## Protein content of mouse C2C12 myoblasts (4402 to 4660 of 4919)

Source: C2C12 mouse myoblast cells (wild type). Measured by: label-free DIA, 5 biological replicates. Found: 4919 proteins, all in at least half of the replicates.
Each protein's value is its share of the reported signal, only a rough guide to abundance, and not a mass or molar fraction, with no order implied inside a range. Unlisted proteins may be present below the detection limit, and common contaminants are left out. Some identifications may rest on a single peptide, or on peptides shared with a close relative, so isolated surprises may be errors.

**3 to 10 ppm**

| Gene | Protein name |
| --- | --- |
| 2200002D01Rik | RIKEN cDNA 2200002D01 gene |
| 2410002F23Rik | RIKEN cDNA 2410002F23 gene |
| Aar2 | Protein AAR2 homolog |
| Abcd1 | ATP-binding cassette sub-family D member 1 |
| Abhd10 | Palmitoyl-protein thioesterase ABHD10, mitochondrial |
| Abhd11 | sn-1-specific diacylglycerol lipase ABHD11 |
| Abl2 | Tyrosine-protein kinase ABL2 |
| Adam17 | Disintegrin and metalloproteinase domain-containing protein 17 |
| Alg11 | GDP-Man:Man(3)GlcNAc(2)-PP-Dol alpha-1,2-mannosyltransferase |
| Alkbh5 | RNA demethylase ALKBH5 |
| Alkbh7 | Alpha-ketoglutarate-dependent dioxygenase alkB homolog 7, mitochondrial |
| Ap4b1 | AP-4 complex subunit beta-1 |
| Ap4e1 | AP-4 complex subunit epsilon-1 |
| Ap4s1 | AP-4 complex subunit sigma-1 |
| Apbb1ip | Amyloid beta A4 precursor protein-binding family B member 1-interacting protein |
| Arhgap23 | Rho GTPase-activating protein 23 |
| Arhgap28 | Rho GTPase-activating protein 28 |
| Arl2bp | ADP-ribosylation factor-like protein 2-binding protein |
| Armcx1 | Armadillo repeat-containing X-linked protein 1 |
| Atg9a | Autophagy-related protein 9A |
| Atm | Serine-protein kinase ATM |
| Atp6ap2 | Renin receptor |
| Aurkb | Aurora kinase B |
| Baz1a | Bromodomain adjacent to zinc finger domain protein 1A |
| Becn1 | Beclin-1 |
| Bloc1s5 | Biogenesis of lysosome-related organelles complex 1 subunit 5 |
| Bmi1 | Polycomb complex protein BMI-1 |
| Brf1 | Transcription factor IIIB 90 kDa subunit |
| Bst2 | Bone marrow stromal antigen 2 |
| C9orf72 | Guanine nucleotide exchange factor C9orf72 homolog |
| Cacnb3 | Voltage-dependent L-type calcium channel subunit beta-3 |
| Cactin | Splicing factor Cactin |
| Cars2 | Probable cysteine--tRNA ligase, mitochondrial |
| Cbx6 | Chromobox protein homolog 6 |
| Ccdc167 | Coiled-coil domain-containing protein 167 |
| Cdc42se1 | CDC42 small effector protein 1 |
| Cdca8 | Borealin |
| Cdk14 | Cyclin-dependent kinase 14 |
| Cdk7 | Cyclin-dependent kinase 7 |
| Cebpb | CCAAT/enhancer-binding protein beta |
| Cep20 | Centrosomal protein 20 |
| Cep41 | Centrosomal protein of 41 kDa |
| Cers6 | Ceramide synthase 6 |
| Cetn3 | Centrin-3 |
| Cfap74 | Cilia- and flagella-associated protein 74 |
| Chchd6 | MICOS complex subunit Mic25 |
| Chd1l | Chromodomain-helicase-DNA-binding protein 1-like |
| Chek2 | Serine/threonine-protein kinase Chk2 |
| Clasrp | CLK4-associating serine/arginine rich protein |
| Clcn6 | H(+)/Cl(-) exchange transporter 6 |
| Cog8 | Conserved oligomeric Golgi complex subunit 8 |
| Coil | Coilin |
| Col14a1 | Collagen alpha-1(XIV) chain |
| Crbn | Protein cereblon |
| Ctdsp1 | Carboxy-terminal domain RNA polymerase II polypeptide A small phosphatase 1 |
| D2hgdh | D-2-hydroxyglutarate dehydrogenase, mitochondrial |
| Dalrd3 | DALR anticodon-binding domain-containing protein 3 |
| Dcaf8l | DDB1 and CUL4 associated factor 8 like |
| Ddhd1 | Phospholipase DDHD1 |
| Dhx35 | RNA helicase |
| Dhx37 | RNA helicase |
| Diablo | Diablo IAP-binding mitochondrial protein |
| Diaph2 | Protein diaphanous homolog 2 |
| Dip2a | Disco-interacting protein 2 homolog A |
| Dph2 | 2-(3-amino-3-carboxypropyl)histidine synthase subunit 2 |
| Dynlt5 | Dynein light chain Tctex-type 5 |
| Ebp | 3-beta-hydroxysteroid-Delta(8),Delta(7)-isomerase |
| Egflam | Pikachurin |
| Eif1ad | Probable RNA-binding protein EIF1AD |
| Elf1 | ETS-related transcription factor Elf-1 |
| Ergic2 | Endoplasmic reticulum-Golgi intermediate compartment protein 2 |
| Esd | S-formylglutathione hydrolase |
| Fam111a | Serine protease FAM111A |
| Fbxo3 | F-box only protein 3 |
| Fbxo38 | F-box only protein 38 |
| Fbxw8 | F-box/WD repeat-containing protein 8 |
| Fntb | Protein farnesyltransferase subunit beta |
| Fut8 | Alpha-(1,6)-fucosyltransferase |
| Gid8 | Glucose-induced degradation protein 8 homolog |
| Gigyf1 | GRB10-interacting GYF protein 1 |
| Gle1 | mRNA export factor GLE1 |
| Gnpat | Dihydroxyacetone phosphate acyltransferase |
| Golga1 | Golgin subfamily A member 1 |
| Grpel2 | GrpE protein homolog 2, mitochondrial |
| Gsdme | Gasdermin-E |
| Gtf2h4 | General transcription factor IIH subunit 4 |
| Haus2 | HAUS augmin-like complex subunit 2 |
| Hemk2 | Methyltransferase HEMK2 |
| Herc2 | E3 ubiquitin-protein ligase HERC2 |
| Hint3 | Adenosine 5'-monophosphoramidase HINT3 |
| Ireb2 | Iron-responsive element-binding protein 2 |
| Irf2bp1 | Interferon regulatory factor 2-binding protein 1 |
| Itprip | Inositol 1,4,5-trisphosphate receptor-interacting protein |
| Jund | Transcription factor JunD |
| Kansl2 | KAT8 regulatory NSL complex subunit 2 |
| Klf4 | Krueppel-like factor 4 |
| L2hgdh | L-2-hydroxyglutarate dehydrogenase, mitochondrial |
| Lactb | Serine beta-lactamase-like protein LACTB, mitochondrial |
| Lats1 | Serine/threonine-protein kinase LATS1 |
| Lmbrd2 | G-protein coupled receptor-associated protein LMBRD2 |
| Lpin2 | Phosphatidate phosphatase LPIN2 |
| Lrrc14 | Leucine-rich repeat-containing protein 14 |
| LRWD1 | Leucine-rich repeat and WD repeat-containing protein 1 |
| Lsp1 | Lymphocyte-specific protein 1 |
| Ltbp1 | Latent-transforming growth factor beta-binding protein 1 |
| Mapre2 | Microtubule-associated protein RP/EB family member 2 |
| Mapt | Microtubule-associated protein tau |
| Mcub | Calcium uniporter regulatory subunit MCUb, mitochondrial |
| Mcur1 | Mitochondrial calcium uniporter regulator 1 |
| Meaf6 | Chromatin modification-related protein MEAF6 |
| Mecp2 | Methyl-CpG-binding protein 2 |
| Med11 | Mediator of RNA polymerase II transcription subunit 11 |
| Med15 | Mediator of RNA polymerase II transcription subunit 15 |
| Med16 | Mediator of RNA polymerase II transcription subunit 16 |
| Med24 | Mediator of RNA polymerase II transcription subunit 24 |
| Mettl14 | N(6)-adenosine-methyltransferase non-catalytic subunit METTL14 |
| Mettl3 | N(6)-adenosine-methyltransferase catalytic subunit METTL3 |
| Mier1 | Mesoderm induction early response protein 1 |
| Mif4gd | MIF4G domain-containing protein |
| Mindy3 | Ubiquitin carboxyl-terminal hydrolase MINDY-3 |
| Mmab | Corrinoid adenosyltransferase MMAB |
| Mrpl20 | Large ribosomal subunit protein bL20m |
| Mtres1 | Mitochondrial transcription rescue factor 1 |
| Myo19 | Unconventional myosin-XIX |
| Nab1 | NGFI-A-binding protein 1 |
| Nanp | N-acylneuraminate-9-phosphatase |
| Ndufa3 | NADH dehydrogenase [ubiquinone] 1 alpha subcomplex subunit 3 |
| Ndufaf8 | NADH dehydrogenase [ubiquinone] 1 alpha subcomplex assembly factor 8 |
| Nemp1 | Nuclear envelope integral membrane protein 1 |
| Neo1 | Neogenin |
| Nfix | Nuclear factor 1 |
| Nherf2 | Na(+)/H(+) exchange regulatory cofactor NHE-RF2 |
| Noc3l | Nucleolar complex protein 3 homolog |
| Nol3 | Nucleolar protein 3 |
| Nsmaf | Protein FAN |
| Nsmce1 | Non-structural maintenance of chromosomes element 1 homolog |
| Nudt17 | m7GpppN-mRNA hydrolase NUDT17 |
| Obi1 | ORC ubiquitin ligase 1 |
| Orc3 | Origin recognition complex subunit 3 |
| Orc4 | Origin recognition complex subunit 4 |
| Osbpl8 | Oxysterol-binding protein-related protein 8 |
| Osmr | Oncostatin-M-specific receptor subunit beta |
| Oxnad1 | Oxidoreductase NAD-binding domain-containing protein 1 |
| Pacs2 | Phosphofurin acidic cluster sorting protein 2 |
| Pafah2 | Platelet-activating factor acetylhydrolase 2, cytoplasmic |
| Pals1 | Protein PALS1 |
| Pam | Peptidyl-glycine alpha-amidating monooxygenase |
| Parp12 | Protein mono-ADP-ribosyltransferase PARP12 |
| Pex13 | Peroxisomal membrane protein PEX13 |
| Pex3 | Peroxisomal biogenesis factor 3 |
| Phaf1 | Phagosome assembly factor 1 |
| Phf10 | PHD finger protein 10 |
| Phf14 | PHD finger protein 14 |
| Pi4k2b | Phosphatidylinositol 4-kinase type 2-beta |
| Piezo2 | Piezo-type mechanosensitive ion channel component 2 |
| Pikfyve | 1-phosphatidylinositol 3-phosphate 5-kinase |
| Pinx1 | PIN2/TERF1-interacting telomerase inhibitor 1 |
| Pip4k2b | Phosphatidylinositol 5-phosphate 4-kinase type-2 beta |
| Pknox1 | Homeobox protein PKNOX1 |
| Pla1a | Phospholipase A1 member A |
| Pld2 | Phospholipase D2 |
| Plekhg5 | Pleckstrin homology domain-containing family G member 5 |
| Plekhh1 | Pleckstrin homology domain-containing family H member 1 |
| Plpp1 | Phospholipid phosphatase 1 |
| Pnkd | Paroxysmal nonkinesiogenic dyskinesia |
| Polb | DNA polymerase beta |
| Polr1g | DNA-directed RNA polymerase I subunit RPA34 |
| Pop7 | Ribonuclease P protein subunit p20 |
| Prkdc | DNA-dependent protein kinase catalytic subunit |
| Prkx | cAMP-dependent protein kinase catalytic subunit PRKX |
| Prss23 | Serine protease 23 |
| Pstpip2 | Proline-serine-threonine phosphatase-interacting protein 2 |
| Ptdss1 | Phosphatidylserine synthase 1 |
| Q80X32 | UPF0461 protein C5orf24 homolog |
| Rab11fip1 | Rab11 family-interacting protein 1 |
| Rab2b | Ras-related protein Rab-2B |
| Rabggtb | Geranylgeranyl transferase type-2 subunit beta |
| Raf1 | RAF proto-oncogene serine/threonine-protein kinase |
| Rapgef2 | Rap guanine nucleotide exchange factor 2 |
| Rbm34 | RNA-binding protein 34 |
| Rcor1 | REST corepressor 1 |
| Rif1 | Telomere-associated protein RIF1 |
| Rin3 | Ras and Rab interactor 3 |
| Ring1 | E3 ubiquitin-protein ligase RING1 |
| Rnf214 | RING finger protein 214 |
| Rpap1 | RNA polymerase II-associated protein 1 |
| Rpap2 | Putative RNA polymerase II subunit B1 CTD phosphatase Rpap2 |
| Rps6kb2 | Ribosomal protein S6 kinase beta-2 |
| Rps6kc1 | Ribosomal protein S6 kinase delta-1 |
| Rrp8 | Ribosomal RNA-processing protein 8 |
| Scd1 | Acyl-CoA desaturase 1 |
| Scyl3 | Protein-associating with the carboxyl-terminal domain of ezrin |
| Sec61g | Protein transport protein Sec61 subunit gamma |
| Serpinb6c | Serine (or cysteine) peptidase inhibitor, clade B, member 6c |
| Slc1a4 | Neutral amino acid transporter A |
| Slc23a2 | Solute carrier family 23 member 2 |
| Slc27a1 | Long-chain fatty acid transport protein 1 |
| Slc30a4 | Probable proton-coupled zinc antiporter SLC30A4 |
| Slc31a2 | Protein SLC31A2 |
| Slc35a1 | CMP-sialic acid transporter |
| Slc38a10 | Solute carrier family 38 member 10 |
| Slco3a1 | Solute carrier organic anion transporter family member 3A1 |
| Spred2 | Sprouty-related, EVH1 domain-containing protein 2 |
| St3gal1 | CMP-N-acetylneuraminate-beta-galactosamide-alpha-2,3-sialyltransferase 1 |
| Stim2 | Stromal interaction molecule 2 |
| Stk17b | Serine/threonine-protein kinase 17B |
| Stk38l | Serine/threonine-protein kinase 38-like |
| Stx16 | Syntaxin-16 |
| Styxl2 | Serine/threonine/tyrosine-interacting-like protein 2 |
| Tab2 | TGF-beta-activated kinase 1 and MAP3K7-binding protein 2 |
| Taf15 | TATA-box binding protein associated factor 15 |
| Taf4 | TATA-box binding protein associated factor 4 |
| Tbc1d10a | TBC1 domain family member 10A |
| Tbpl1 | TATA box-binding protein-like 1 |
| Tdp1 | Tyrosyl-DNA phosphodiesterase 1 |
| Tefm | Transcription elongation factor, mitochondrial |
| Terf2 | Telomeric repeat-binding factor 2 |
| Tfb2m | Dimethyladenosine transferase 2, mitochondrial |
| Tfcp2 | Alpha-globin transcription factor CP2 |
| Thbs2 | Thrombospondin-2 |
| Tnrc6a | Trinucleotide repeat-containing gene 6A protein |
| Traf2 | TNF receptor-associated factor 2 |
| Trappc2 | Trafficking protein particle complex subunit 2 |
| Trmt11 | tRNA (guanine(10)-N(2))-methyltransferase TRMT11 |
| Ttc13 | Tetratricopeptide repeat domain 13 |
| Ttc33 | Tetratricopeptide repeat protein 33 |
| Ttf2 | Transcription termination factor 2 |
| Tyw3 | tRNA wybutosine-synthesizing protein 3 homolog |
| Ubr3 | E3 ubiquitin-protein ligase UBR3 |
| Ubxn6 | UBX domain-containing protein 6 |
| Uhrf2 | E3 ubiquitin-protein ligase UHRF2 |
| Upf3b | UPF3 regulator of nonsense transcripts homolog B (yeast) |
| Urb1 | Nucleolar pre-ribosomal-associated protein 1 |
| Utp11 | Probable U3 small nucleolar RNA-associated protein 11 |
| Vamp4 | Vesicle-associated membrane protein 4 |
| Vav2 | Guanine nucleotide exchange factor VAV2 |
| Vipas39 | Spermatogenesis-defective protein 39 homolog |
| Vti1a | Vesicle transport through interaction with t-SNAREs homolog 1A |
| Wdr89 | WD repeat-containing protein 89 |
| Xirp1 | Xin actin-binding repeat-containing protein 1 |
| Zfp36l2 | mRNA decay activator protein ZFP36L2 |
| Zfyve16 | Zinc finger FYVE domain-containing protein 16 |
| Zfyve9 | Zinc finger FYVE domain-containing protein 9 splice variant Z2.1 |
| Zhx3 | Zinc fingers and homeoboxes protein 3 |
| Znf598 | E3 ubiquitin-protein ligase ZNF598 |
| Znf740 | Zinc finger protein 740 |
| Znf830 | Zinc finger protein 830 |
| Zyg11b | Protein zyg-11 homolog B |

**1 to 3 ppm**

| Gene | Name |
| --- | --- |
| Bud13 | BUD13 homolog |
| Dennd1b | DENN domain-containing protein 1B |
| Dhrsx | Polyprenol dehydrogenase |
| Dmxl1 | DmX-like protein 1 |
| Rabl2 | Rab-like protein 2A |
| Rnf13 | E3 ubiquitin-protein ligase RNF13 |
| Rnf157/Mgrn1 | E3 ubiquitin ligase Rnf157 |
| Spn | Leukosialin |
| Surf6 | Surfeit locus protein 6 |
| Tmem181a | Transmembrane protein 181A |
| Ttc21b | Tetratricopeptide repeat protein 21B |